## Sus scrofa Nucleosome assembly protein 1 like 4 (NAP1L4)

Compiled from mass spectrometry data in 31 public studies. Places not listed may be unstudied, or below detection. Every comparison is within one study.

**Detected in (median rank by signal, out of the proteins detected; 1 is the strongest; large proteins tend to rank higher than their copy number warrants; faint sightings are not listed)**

• pancreatic ductal organoids — #520 of 8300 (1 study)
• longissimus dorsi muscle — #480 of 5100 (1 study)
• left ventricle — #490 of 5000 (1 study)
• IPEC-J2 cells (Sus scrofa with Salmonella enterica) — #340 of 2100 (1 study)
• IPEC-J2 cells — #340 of 2000 (1 study)
• left atrium — #600 of 5200 (1 study)
• pancreas — #680 of 6500 (2 studies, 650 to 710)
• right ventricle — #630 of 5000 (1 study)
• right atrium — #720 of 5200 (1 study)
• anterior pituitary cells — #830 of 6400 (1 study)
• endometrium — #810 of 5100 (1 study)
• granulosa cells — #690 of 3700 (2 studies, 670 to 710)
• lung — #760 of 4200 (2 studies, 440 to 1100)
• liver — #990 of 5600 (1 study)
• skeletal muscle — #370 of 780 (1 study)
• heart left ventricle — #660 of 2400 (2 studies, 590 to 720)
• blood plasma — #430 of 1000 (1 study)
• cerebral cortex — #930 of 4600 (1 study)
• small intestine submucosa — #500 of 1300 (1 study)
• jejunum (Sus scrofa domesticus with Porcine epidemic diarrhea virus) — #490 of 1300 (1 study)
• lung — #950 of 4600 (1 study)
• lung lower lobe — #820 of 3200 (1 study)
• skeletal muscle — #810 of 3000 (1 study)
• airway leukocytes — #750 of 2400 (1 study)
• caudate nucleus — #1100 of 5100 (1 study)
• proximal colon — #910 of 3500 (1 study)
• ileum — #900 of 3300 (1 study)
• fermented sausage (Sus scrofa with Lactococcus lactis) — #700 of 1900 (1 study)
• lung upper lobe — #880 of 2900 (1 study)
• jejunum — #1000 of 3500 (1 study)
• peripheral blood mononuclear cells — #930 of 2800 (1 study)
• heart — #650 of 1400 (1 study)
• jejunum — #730 of 1300 (1 study)
• breast — #930 of 2200 (1 study)
• kidney — #1200 of 3300 (1 study)
• vocal fold — #910 of 1600 (1 study)
• pituitary gland — #2000 of 6400 (1 study)
• duodenum — #1600 of 3500 (1 study)
• heart — #1600 of 2400 (1 study)
• stomach pylorus — #1900 of 3000 (1 study)
• cecum — #2100 of 3500 (1 study)

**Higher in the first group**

• jejunum of 7-day-old piglets; PEDV infection vs uninfected control: 1.7-fold (n=7)